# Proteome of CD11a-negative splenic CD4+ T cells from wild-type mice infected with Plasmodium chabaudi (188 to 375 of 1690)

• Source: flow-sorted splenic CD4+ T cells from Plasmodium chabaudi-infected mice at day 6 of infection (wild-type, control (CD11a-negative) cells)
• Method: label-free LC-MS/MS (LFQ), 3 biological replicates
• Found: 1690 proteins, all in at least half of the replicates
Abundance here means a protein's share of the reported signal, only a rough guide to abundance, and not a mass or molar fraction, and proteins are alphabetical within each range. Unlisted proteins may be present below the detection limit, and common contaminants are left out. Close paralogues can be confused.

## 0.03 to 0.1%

• Acaa2
• Acat1
• Acin1
• Adh5
• Alyref
• Anp32b
• Anxa5
• Arf1/Arf3/Arf2
• Arhgap45
• Ass1
• Atp5pd
• Bin2
• Capn1
• Capza2
• Capzb
• Cbr1
• Cbx1
• Cct3
• Cct4
• Cct5
• Cct6a
• Cct7
• Cdc42
• Cnn2
• Coro7
• Cox4i1
• Cox5a
• Cox6b1
• Crip1
• Crlf3
• Cs
• Cyrib
• Dars1
• Dazap1
• Dbnl
• Dhx15
• Dock2
• Eef1b
• Eef1d
• Eftud2
• Eif3a
• Eif3b
• Eif3e
• Eif4a3
• Eif5a
• Elavl1
• Erh
• Esyt1
• Ewsr1
• Ezr
• Fbl
• Fermt3
• Fkbp1a
• Fubp1
• Fus
• Ganab
• Gnai2
• Got2
• Gpi
• Gsn
• H2-D1/H2-L
• H2-K1
• Hcfc1
• Hcls1
• Hdgf
• Hk1
• Hnrnpa0
• Hnrnph1
• Hnrnpul2
• Hspa9
• Idh2
• Itgb2
• Kbtbd11
• Kpnb1
• Lasp1
• Me2
• Mndal
• Mybbp1a
• Nans
• Nap1l4
• Nherf1
• Nme2
• Nono
• Nop58
• P4hb
• Pa2g4
• Pak2
• Park7
• Pcbp2
• Pdcd4
• Pdcd6ip
• Pdlim1
• Pfas
• Pgam1
• Pgd
• Phb1
• Phgdh
• Ppa1
• Ppp2r1a
• Prdx2
• Prdx5
• Prpf8
• Psma1
• Psma2
• Psma4
• Psma5
• Psma6
• Psma7
• Psmb1
• Ptges3
• Pycard
• Rab11b/Rab11a
• Rab1b
• Rap1b
• Rbbp4
• Rbm14
• Rbmxl1/Rbmx
• Rhoa/Rhoc
• Rhog
• Rpl10a
• Rpl11
• Rpl13
• Rpl14
• Rpl15
• Rpl17
• Rpl18a
• Rpl19
• Rpl23
• Rpl23a
• Rpl26
• Rpl27a
• Rpl3
• Rpl30
• Rpl32
• Rpl8
• Rpl9
• Rps11
• Rps12
• Rps13
• Rps14
• Rps15a
• Rps16
• Rps18
• Rps19
• Rps27a/Uba52/Ubb/…
• Rps4x
• Rps6
• Rps7
• Rps9
• Safb
• Sarnp
• Sdha
• Septin1
• Septin6
• Septin7
• Serbp1
• Sf3b3
• Sh3kbp1
• Slc25a12
• Slc25a3
• Snrnp200
• Snrpd1
• Snu13
• Srsf7
• St13
• Sub1
• Sumo3/Sumo2
• Sun2
• Syncrip
• Tap2
• Tcof1
• Tcp1
• Tpt1
• Tubb5
• Tufm
• Txn
• U2af2
• Ube2i
• Ube2n
• Uqcrc2
• Vars1
• Vasp
• Ywhab
• Ywhae
• Ywhah
• Ywhaq
• Zap70
• Zbp1